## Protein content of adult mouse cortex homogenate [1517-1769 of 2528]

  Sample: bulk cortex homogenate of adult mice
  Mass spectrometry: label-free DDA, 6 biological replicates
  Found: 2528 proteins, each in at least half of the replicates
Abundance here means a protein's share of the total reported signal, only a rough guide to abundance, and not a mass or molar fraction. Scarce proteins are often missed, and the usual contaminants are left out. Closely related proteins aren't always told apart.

| gene name | protein name | abundance (ppm) | found in |
| --- | --- | --- | --- |
| Rps17 | Small ribosomal subunit protein eS17 | 68 | 6/6 |
| Slc8a1 | Sodium/calcium exchanger 1 | 68 | 6/6 |
| Pclo | Protein piccolo | 67 | 6/6 |
| Tpm4 | Tropomyosin alpha-4 chain | 67 | 6/6 |
| Ddx6 | Probable ATP-dependent RNA helicase DDX6 | 67 | 6/6 |
| Ddx3x/D1Pas1 | ATP-dependent RNA helicase DDX3X | 67 | 6/6 |
| Sf1 | Splicing factor 1 | 67 | 6/6 |
| Gripap1 | GRIP1-associated protein 1 | 67 | 6/6 |
| Lamtor5 | Ragulator complex protein LAMTOR5 | 67 | 5/6 |
| Hgs | Hepatocyte growth factor-regulated tyrosine kinase substrate | 66 | 6/6 |
| Stat5a/Stat5b | Signal transducer and activator of transcription 5A | 66 | 5/6 |
| Ctsl | Procathepsin L | 66 | 5/6 |
| Wasl | Actin nucleation-promoting factor WASL | 66 | 6/6 |
| Atad3a | ATPase family AAA domain-containing protein 3A | 66 | 6/6 |
| Eml1 | Echinoderm microtubule-associated protein-like 1 | 66 | 6/6 |
| Cdh2 | Cadherin-2 | 66 | 6/6 |
| Ggct | Gamma-glutamylcyclotransferase | 65 | 6/6 |
| Alad | Delta-aminolevulinic acid dehydratase | 65 | 6/6 |
| Vbp1 | Prefoldin subunit 3 | 65 | 6/6 |
| Mark2 | Serine/threonine-protein kinase MARK2 | 65 | 6/6 |
| Ablim2 | Actin-binding LIM protein 2 | 65 | 6/6 |
| Crkl | Crk-like protein | 65 | 6/6 |
| Gnl1 | Guanine nucleotide-binding protein-like 1 | 65 | 6/6 |
| Mthfd1l | Monofunctional C1-tetrahydrofolate synthase, mitochondrial | 65 | 6/6 |
| Nans | N-acetylneuraminate-9-phosphate synthase | 65 | 6/6 |
| Cryzl1 | Quinone oxidoreductase-like protein 1 | 65 | 6/6 |
| Prpsap1 | Phosphoribosyl pyrophosphate synthase-associated protein 1 | 65 | 6/6 |
| Zc2hc1a | Zinc finger C2HC domain-containing protein 1A | 65 | 6/6 |
| Actn2 | Alpha-actinin-2 | 65 | 6/6 |
| Crat | Carnitine O-acetyltransferase | 64 | 6/6 |
| Gss | Glutathione synthetase | 64 | 6/6 |
| Clybl | Citramalyl-CoA lyase, mitochondrial | 64 | 6/6 |
| Maoa | Amine oxidase [flavin-containing] A | 64 | 6/6 |
| Chordc1 | Cysteine and histidine-rich domain-containing protein 1 | 64 | 6/6 |
| Lynx1 | Ly-6/neurotoxin-like protein 1 | 64 | 6/6 |
| Lamp1 | Lysosome-associated membrane glycoprotein 1 | 64 | 6/6 |
| Olfm1 | Noelin | 64 | 6/6 |
| Shank3 | SH3 and multiple ankyrin repeat domains protein 3 | 64 | 6/6 |
| Nbea | Neurobeachin | 64 | 6/6 |
| Ak5 | Adenylate kinase isoenzyme 5 | 64 | 6/6 |
| Rgs7 | Regulator of G-protein signaling 7 | 63 | 6/6 |
| Macrod2 | ADP-ribose glycohydrolase MACROD2 | 63 | 6/6 |
| Snx2 | Sorting nexin-2 | 63 | 6/6 |
| Ppp6c | Serine/threonine-protein phosphatase 6 catalytic subunit | 63 | 6/6 |
| Arf6 | ADP-ribosylation factor 6 | 63 | 6/6 |
| Strn3 | Striatin-3 | 63 | 6/6 |
| Caskin1 | Caskin-1 | 63 | 6/6 |
| Dnajb6 | DnaJ homolog subfamily B member 6 | 63 | 6/6 |
| Gltp | Glycolipid transfer protein | 63 | 6/6 |
| Puf60 | Poly(U)-binding-splicing factor PUF60 | 63 | 6/6 |
| Stx7 | Syntaxin-7 | 63 | 6/6 |
| C2cd2l | Phospholipid transfer protein C2CD2L | 62 | 6/6 |
| Farp1 | FERM, ARHGEF and pleckstrin domain-containing protein 1 | 62 | 6/6 |
| Eml2 | Echinoderm microtubule-associated protein-like 2 | 62 | 6/6 |
| Rhot1 | Mitochondrial Rho GTPase 1 | 62 | 6/6 |
| Iars1 | Isoleucine--tRNA ligase, cytoplasmic | 62 | 6/6 |
| Kpna1 | Importin subunit alpha-5 | 62 | 6/6 |
| Tomm22 | Mitochondrial import receptor subunit TOM22 homolog | 62 | 6/6 |
| Pde6d | Retinal rod rhodopsin-sensitive cGMP 3',5'-cyclic phosphodiesterase subunit delta | 62 | 6/6 |
| Vta1 | Vacuolar protein sorting-associated protein VTA1 homolog | 62 | 6/6 |
| Sccpdh | Saccharopine dehydrogenase-like oxidoreductase | 62 | 6/6 |
| Cdh13 | Cadherin-13 | 62 | 6/6 |
| Ptgr2 | Prostaglandin reductase 2 | 62 | 6/6 |
| Ptprs | Receptor-type tyrosine-protein phosphatase S | 61 | 6/6 |
| Opa3 | Optic atrophy 3 protein homolog | 61 | 6/6 |
| Rpl37a | Large ribosomal subunit protein eL43 | 61 | 5/6 |
| Slc25a18 | Mitochondrial glutamate carrier 2 | 61 | 6/6 |
| Pfdn5 | Prefoldin subunit 5 | 61 | 6/6 |
| Slc7a5 | Large neutral amino acids transporter small subunit 1 | 61 | 6/6 |
| Serpinb1a | Leukocyte elastase inhibitor A | 61 | 6/6 |
| Slc24a2 | Sodium/potassium/calcium exchanger 2 | 61 | 6/6 |
| Tmem30a | Cell cycle control protein 50A | 61 | 6/6 |
| Idi1 | Isopentenyl-diphosphate Delta-isomerase 1 | 61 | 6/6 |
| Sec22b | Vesicle-trafficking protein SEC22b | 61 | 6/6 |
| Syn3 | Synapsin-3 | 60 | 6/6 |
| Grin1 | Glutamate receptor ionotropic, NMDA 1 | 60 | 6/6 |
| Suclg2 | Succinate--CoA ligase [GDP-forming] subunit beta, mitochondrial | 60 | 6/6 |
| Lcmt1 | Leucine carboxyl methyltransferase 1 | 60 | 6/6 |
| Fech | Ferrochelatase, mitochondrial | 60 | 6/6 |
| Ppp2r5d | Serine/threonine-protein phosphatase 2A 56 kDa regulatory subunit | 60 | 6/6 |
| Pdk3 | [Pyruvate dehydrogenase (acetyl-transferring)] kinase isozyme 3, mitochondrial | 60 | 6/6 |
| Sh3gl1 | Endophilin-A2 | 60 | 6/6 |
| Tmed9 | Transmembrane emp24 domain-containing protein 9 | 60 | 6/6 |
| Rab21 | Ras-related protein Rab-21 | 60 | 6/6 |
| Gria3 | Glutamate receptor 3 | 60 | 6/6 |
| Vars1 | Valine--tRNA ligase | 60 | 6/6 |
| Nova2/Nova1 | RNA-binding protein Nova-2 | 60 | 6/6 |
| Fkbp8 | Peptidyl-prolyl cis-trans isomerase FKBP8 | 60 | 6/6 |
| Snrpe | Small nuclear ribonucleoprotein E | 59 | 6/6 |
| Inpp4a | Inositol polyphosphate-4-phosphatase type I A | 59 | 6/6 |
| Sorbs2 | Sorbin and SH3 domain-containing protein 2 | 59 | 6/6 |
| Enpp6 | Glycerophosphocholine cholinephosphodiesterase ENPP6 | 59 | 6/6 |
| Cd34 | Hematopoietic progenitor cell antigen CD34 | 59 | 6/6 |
| Ppfia3 | Liprin-alpha-3 | 59 | 6/6 |
| Efl1 | Elongation factor-like GTPase 1 | 59 | 6/6 |
| Diras1 | GTP-binding protein Di-Ras1 | 59 | 6/6 |
| Mtap | S-methyl-5'-thioadenosine phosphorylase | 59 | 6/6 |
| Czib | CXXC motif containing zinc binding protein | 59 | 6/6 |
| Snx27 | Sorting nexin-27 | 59 | 6/6 |
| Kif5b | Kinesin-1 heavy chain | 58 | 6/6 |
| Vamp1 | Vesicle-associated membrane protein 1 | 58 | 6/6 |
| Hmgcs1 | Hydroxymethylglutaryl-CoA synthase, cytoplasmic | 58 | 6/6 |
| App | Amyloid-beta precursor protein | 58 | 6/6 |
| Camk4 | Calcium/calmodulin-dependent protein kinase type IV | 58 | 6/6 |
| Madd | MAP kinase-activating death domain protein | 58 | 6/6 |
| Aldh1b1 | Aldehyde dehydrogenase X, mitochondrial | 58 | 6/6 |
| Lyrm4 | LYR motif-containing protein 4 | 58 | 5/6 |
| Pgm3 | Phosphoacetylglucosamine mutase | 57 | 6/6 |
| Isoc1 | Isochorismatase domain-containing protein 1 | 57 | 6/6 |
| Hnmt | Histamine N-methyltransferase | 57 | 6/6 |
| Dhdh | Trans-1,2-dihydrobenzene-1,2-diol dehydrogenase | 57 | 6/6 |
| Por | NADPH--cytochrome P450 reductase | 57 | 6/6 |
| Gstm7 | Glutathione S-transferase | 57 | 6/6 |
| Hnrnpll | Heterogeneous nuclear ribonucleoprotein L-like | 57 | 6/6 |
| Usp9x | Ubiquitin carboxyl-terminal hydrolase 9X | 57 | 6/6 |
| Mydgf | Myeloid-derived growth factor | 57 | 6/6 |
| Fubp1 | Far upstream element-binding protein 1 | 57 | 6/6 |
| Psme1 | Proteasome activator complex subunit 1 | 57 | 6/6 |
| Eps15l1 | Epidermal growth factor receptor substrate 15-like 1 | 57 | 6/6 |
| Ciapin1 | Anamorsin | 57 | 6/6 |
| Psmd9 | 26S proteasome non-ATPase regulatory subunit 9 | 57 | 6/6 |
| Ado | 2-aminoethanethiol dioxygenase | 57 | 6/6 |
| Scn2b | Sodium channel regulatory subunit beta-2 | 56 | 6/6 |
| Ubap2l | Ubiquitin-associated protein 2-like | 56 | 6/6 |
| Msra | Mitochondrial peptide methionine sulfoxide reductase | 56 | 6/6 |
| Nln | Neurolysin, mitochondrial | 56 | 6/6 |
| Tiprl | TIP41-like protein | 56 | 6/6 |
| Capza1 | F-actin-capping protein subunit alpha-1 | 56 | 6/6 |
| Eif3f | Eukaryotic translation initiation factor 3 subunit F | 56 | 6/6 |
| Cmpk2 | UMP-CMP kinase 2, mitochondrial | 56 | 6/6 |
| Snrnp70 | U1 small nuclear ribonucleoprotein 70 kDa | 56 | 6/6 |
| Csnk2a2 | Casein kinase II subunit alpha' | 56 | 6/6 |
| Pcyox1l | Prenylcysteine oxidase 1-like | 56 | 5/6 |
| Oga | Protein O-GlcNAcase | 56 | 6/6 |
| Lrpprc | Leucine-rich PPR motif-containing protein, mitochondrial | 56 | 6/6 |
| Sec31a | Protein transport protein Sec31A | 56 | 6/6 |
| Isca2 | Iron-sulfur cluster assembly 2 homolog, mitochondrial | 56 | 6/6 |
| Ube2k | Ubiquitin-conjugating enzyme E2 K | 56 | 6/6 |
| Stxbp5 | Syntaxin-binding protein 5 | 56 | 6/6 |
| Lin7c | Protein lin-7 homolog C | 56 | 6/6 |
| Neurl4 | Neuralized-like protein 4 | 56 | 6/6 |
| Itpr1 | Inositol 1,4,5-trisphosphate-gated calcium channel ITPR1 | 56 | 6/6 |
| Cask | Peripheral plasma membrane protein CASK | 55 | 6/6 |
| Aplp1 | Amyloid beta precursor like protein 1 | 55 | 6/6 |
| Gnpda1 | Glucosamine-6-phosphate deaminase 1 | 55 | 6/6 |
| Arpp21 | cAMP-regulated phosphoprotein 21 | 55 | 3/6 |
| Ablim1 | Actin-binding LIM protein 1 | 55 | 6/6 |
| Syt7 | Synaptotagmin-7 | 55 | 6/6 |
| Adcy5 | Adenylate cyclase type 5 | 55 | 6/6 |
| Hepacam | Hepatic and glial cell adhesion molecule | 55 | 6/6 |
| Pdcd6ip | Programmed cell death 6-interacting protein | 55 | 6/6 |
| Psmd5 | 26S proteasome non-ATPase regulatory subunit 5 | 55 | 6/6 |
| Acan | Aggrecan core protein | 55 | 6/6 |
| Afg3l2 | Mitochondrial inner membrane m-AAA protease component AFG3L2 | 54 | 6/6 |
| Tmed7 | Transmembrane emp24 domain-containing protein 7 | 54 | 6/6 |
| Itm2c | Integral membrane protein 2C | 54 | 6/6 |
| Smap2 | Stromal membrane-associated protein 2 | 54 | 6/6 |
| Hycc2 | Hyccin 2 | 54 | 6/6 |
| Pak2 | Serine/threonine-protein kinase PAK 2 | 54 | 6/6 |
| Nedd4 | E3 ubiquitin-protein ligase NEDD4 | 54 | 6/6 |
| Prrt1 | Proline-rich transmembrane protein 1 | 54 | 5/6 |
| Rab8a | Ras-related protein Rab-8A | 54 | 6/6 |
| Ddah2 | Putative hydrolase DDAH2 | 54 | 6/6 |
| Snrpf | Small nuclear ribonucleoprotein F | 54 | 6/6 |
| Mccc2 | Methylcrotonoyl-CoA carboxylase beta chain, mitochondrial | 54 | 6/6 |
| Ide | Insulin-degrading enzyme | 54 | 6/6 |
| Mcee | Methylmalonyl-CoA epimerase, mitochondrial | 53 | 5/6 |
| Arhgef2 | Rho guanine nucleotide exchange factor 2 | 53 | 6/6 |
| Sec13 | Protein SEC13 homolog | 53 | 6/6 |
| Apmap | Adipocyte plasma membrane-associated protein | 53 | 6/6 |
| Trappc3 | Trafficking protein particle complex subunit 3 | 53 | 6/6 |
| Pde10a | cAMP and cAMP-inhibited cGMP 3',5'-cyclic phosphodiesterase 10A | 53 | 6/6 |
| Mink1 | Misshapen-like kinase 1 | 53 | 6/6 |
| Vcpip1 | Deubiquitinating protein VCPIP1 | 53 | 6/6 |
| Rapgef2 | Rap guanine nucleotide exchange factor 2 | 53 | 6/6 |
| Pakap | PALM2-AKAP2 fusion protein | 53 | 6/6 |
| Gmppb | Mannose-1-phosphate guanylyltransferase catalytic subunit beta | 53 | 6/6 |
| Safb | Scaffold attachment factor B1 | 53 | 6/6 |
| Pdk2 | [Pyruvate dehydrogenase (acetyl-transferring)] kinase isozyme 2, mitochondrial | 53 | 6/6 |
| Grcc10 | Protein C10 | 53 | 6/6 |
| Eif3b | Eukaryotic translation initiation factor 3 subunit B | 53 | 6/6 |
| Bub3 | Mitotic checkpoint protein BUB3 | 53 | 6/6 |
| Tecpr1 | Tectonin beta-propeller repeat-containing protein 1 | 53 | 6/6 |
| Ufc1 | Ubiquitin-fold modifier-conjugating enzyme 1 | 53 | 6/6 |
| Sncg | Gamma-synuclein | 53 | 6/6 |
| Dnajc11 | DnaJ homolog subfamily C member 11 | 53 | 6/6 |
| Fam169a | Soluble lamin-associated protein of 75 kDa | 52 | 6/6 |
| Ampd2 | AMP deaminase 2 | 52 | 6/6 |
| Stk24/Stk26 | Serine/threonine-protein kinase 24 | 52 | 6/6 |
| H1-5 | Histone H1.5 | 52 | 6/6 |
| Map7d1 | MAP7 domain-containing protein 1 | 52 | 6/6 |
| Ube2v2 | Ubiquitin-conjugating enzyme E2 variant 2 | 52 | 6/6 |
| Snph | Syntaphilin | 52 | 6/6 |
| Pck2 | Phosphoenolpyruvate carboxykinase [GTP], mitochondrial | 52 | 6/6 |
| Hspb1 | Heat shock protein beta-1 | 52 | 5/6 |
| Pfas | Phosphoribosylformylglycinamidine synthase | 52 | 6/6 |
| Kpna3 | Importin subunit alpha-4 | 52 | 6/6 |
| Ccsap | Centriole, cilia and spindle-associated protein | 51 | 6/6 |
| Agl | Glycogen debranching enzyme | 51 | 6/6 |
| Tsnax | Translin-associated protein X | 51 | 6/6 |
| Tecr | Very-long-chain enoyl-CoA reductase | 51 | 6/6 |
| Iscu | Iron-sulfur cluster assembly enzyme ISCU | 51 | 6/6 |
| Dis3l2 | DIS3-like exonuclease 2 | 51 | 6/6 |
| Lamtor1 | Ragulator complex protein LAMTOR1 | 51 | 6/6 |
| Acaa1a/Acaa1b | 3-ketoacyl-CoA thiolase A, peroxisomal | 51 | 6/6 |
| Dnajc8 | DnaJ homolog subfamily C member 8 | 51 | 6/6 |
| Map7d2 | MAP7 domain-containing protein 2 | 51 | 6/6 |
| Myh11 | Myosin-11 | 51 | 6/6 |
| Plxna4/Plxna2 | Plexin-A4 | 51 | 6/6 |
| Lgals1 | Galectin-1 | 51 | 6/6 |
| Carhsp1 | Calcium-regulated heat stable protein 1 | 51 | 6/6 |
| Ergic1 | Endoplasmic reticulum-Golgi intermediate compartment protein 1 | 51 | 6/6 |
| Mettl26 | Methyltransferase-like 26 | 51 | 6/6 |
| Sf3b2 | Splicing factor 3B subunit 2 | 51 | 6/6 |
| Acad8 | Isobutyryl-CoA dehydrogenase, mitochondrial | 51 | 6/6 |
| Cat | Catalase | 51 | 6/6 |
| Fsd1 | Fibronectin type III and SPRY domain-containing protein 1 | 51 | 6/6 |
| Tln2 | Talin-2 | 50 | 6/6 |
| Trim3 | Tripartite motif-containing protein 3 | 50 | 6/6 |
| Acot1 | Acyl-coenzyme A thioesterase 1 | 50 | 6/6 |
| Nlgn3 | Neuroligin-3 | 50 | 6/6 |
| Ckap5 | Cytoskeleton-associated protein 5 | 50 | 6/6 |
| Sdhc | Succinate dehydrogenase cytochrome b560 subunit, mitochondrial | 50 | 6/6 |
| Eif5 | Eukaryotic translation initiation factor 5 | 50 | 6/6 |
| Hddc2 | 5'-deoxynucleotidase HDDC2 | 50 | 6/6 |
| Ephx2 | Bifunctional epoxide hydrolase 2 | 50 | 6/6 |
| Wasf3 | Actin-binding protein WASF3 | 50 | 6/6 |
| Prps2 | Ribose-phosphate pyrophosphokinase 2 | 50 | 5/6 |
| Shroom2 | Protein Shroom2 | 50 | 6/6 |
| Ruvbl2 | RuvB-like 2 | 50 | 6/6 |
| Ubxn6 | UBX domain-containing protein 6 | 50 | 6/6 |
| Dctn6 | Dynactin subunit 6 | 50 | 6/6 |
| Tbc1d24 | TBC1 domain family member 24 | 50 | 6/6 |
| Osbpl8 | Oxysterol-binding protein-related protein 8 | 50 | 6/6 |
| Nucb1 | Nucleobindin-1 | 50 | 6/6 |
| Crtc1 | CREB-regulated transcription coactivator 1 | 50 | 6/6 |
| Necab2 | N-terminal EF-hand calcium-binding protein 2 | 49 | 6/6 |
| Fam98b | Protein FAM98B | 49 | 6/6 |
| Nagk | N-acetyl-D-glucosamine kinase | 49 | 6/6 |
| Nol3 | Nucleolar protein 3 | 49 | 6/6 |
| Hdlbp | Vigilin | 49 | 6/6 |
| Ssr4 | Translocon-associated protein subunit delta | 49 | 6/6 |
| Gdap1 | Ganglioside-induced differentiation-associated protein 1 | 49 | 6/6 |
| Msn | Moesin | 49 | 6/6 |
| Reep2 | Receptor expression-enhancing protein 2 | 49 | 6/6 |
| Coasy | Bifunctional coenzyme A synthase | 49 | 6/6 |
| Ttr | Transthyretin | 49 | 6/6 |
| Mras | Ras-related protein M-Ras | 49 | 6/6 |
| Rims1 | Regulating synaptic membrane exocytosis protein 1 | 49 | 6/6 |
| Abhd10 | Palmitoyl-protein thioesterase ABHD10, mitochondrial | 49 | 6/6 |
| Wdr47 | WD repeat-containing protein 47 | 49 | 6/6 |
| Nlgn2 | Neuroligin-2 | 49 | 6/6 |
| Gna13 | Guanine nucleotide-binding protein subunit alpha-13 | 49 | 6/6 |